# gamma-Glutamyl-2-aminobutyric acid

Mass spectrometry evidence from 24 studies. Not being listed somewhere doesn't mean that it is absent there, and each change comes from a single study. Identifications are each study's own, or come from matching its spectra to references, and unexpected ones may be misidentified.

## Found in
- blood plasma (Homo sapiens)	8 studies
- blood serum (Homo sapiens)	3 studies
- MDCK cells (Canis lupus familiaris)	1 study
- larva (Danio rerio)	1 study
- blood serum (Homo sapiens with Plasmodium falciparum)	1 study
- liver (Homo sapiens)	1 study
- fibroblasts (Homo sapiens)	1 study
- cerebrospinal fluid (Homo sapiens)	1 study
- blood plasma (Mus musculus)	1 study
- feces (Mus musculus)	1 study
- skeletal muscle (Mus musculus)	1 study
- soft tissue sarcoma (Mus musculus)	1 study
- kidney (Mus musculus)	1 study
- bone marrow-derived macrophages (Mus musculus)	1 study
- liver (Mus musculus)	1 study
- cecal contents (Mus musculus)	1 study
- blood serum (Mus musculus)	1 study
- fruit (Phoenix dactylifera)	1 study
- hippocampus (Rattus norvegicus)	1 study

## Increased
- blood plasma of obese adults vs blood plasma of lean adults without neuropathy; obesity without neuropathy vs lean controls: 1.6x (n=43)

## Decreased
- blood plasma of healthy adults with overweight or obesity; high-dose glucagon infusion 4 h vs before infusion: 3x (n=10)
- blood plasma of healthy adults with overweight or obesity; high-dose glucagon infusion 71 h vs before infusion: 2.9x (n=10)
- blood plasma of healthy adults with overweight or obesity; high-dose glucagon vs placebo, both at 71 h of infusion: 2.2x (n=10)
- serum of adult people; Crohn disease vs non-IBD controls: 1.5x (n=20)
- bone marrow-derived macrophages from mice, cultured with L929-conditioned medium; LPS priming and ATP stimulation vs untreated: 1.9x (n=4)
- feces of gnotobiotic C57BL/6 mice colonized with ulcerative colitis patient gut microbiota; healthy human fecal microbiota transplantation vs untreated: quantified only in no FMT (n=9)